**Kidney metabolites in male C57BL/6N mice on a 60% fat diet versus low-fat chow**

Male C57BL/6N mice aged 6–7 weeks were fed for 150 days either a very high-fat diet (60% of calories from fat), a standard diet-induced obesity model, or a low-fat control chow (10% of calories from fat). Kidneys were flash frozen, and derivatized extracts were profiled by gas chromatography time-of-flight mass spectrometry.

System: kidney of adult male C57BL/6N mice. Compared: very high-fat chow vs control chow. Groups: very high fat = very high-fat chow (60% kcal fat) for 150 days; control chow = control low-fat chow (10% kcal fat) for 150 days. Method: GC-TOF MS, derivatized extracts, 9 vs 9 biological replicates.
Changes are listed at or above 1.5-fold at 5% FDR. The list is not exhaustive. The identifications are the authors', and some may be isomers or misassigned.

Of 204 compounds compared, none was higher and 1 lower in “very high fat” than in “control chow”.

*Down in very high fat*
- 1,5-Anhydroglucitol [2.3-fold, 9/9 agree, q=2e-06]

3,6-Anhydrogalactose is a building block of agar and carrageenan, so its decrease may reflect differences in the purified diets rather than kidney metabolism. The fall in 1,5-anhydroglucitol is consistent with a higher glucose load, since glucose competes with it for renal reabsorption.